Zea mays ATP synthase subunit gamma (A0A804LG22)

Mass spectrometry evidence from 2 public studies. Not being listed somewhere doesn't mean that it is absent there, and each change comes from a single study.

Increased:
- PEG osmotic stress vs control in tolerant line [leaves of popcorn maize seedlings of the osmotic-tolerant inbred line 1824-2]: 2.6× (n=3)
- PEG osmotic stress vs control in sensitive line [leaves of popcorn maize seedlings of the osmotic-sensitive inbred line 1877-3]: 3.3× (n=3)

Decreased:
- low nitrogen (10% N) vs high nitrogen (100% N) [roots of popcorn inbred line L80 (low nitrogen use efficiency) at V6 stage]: quantified only in L80 high N (n=3)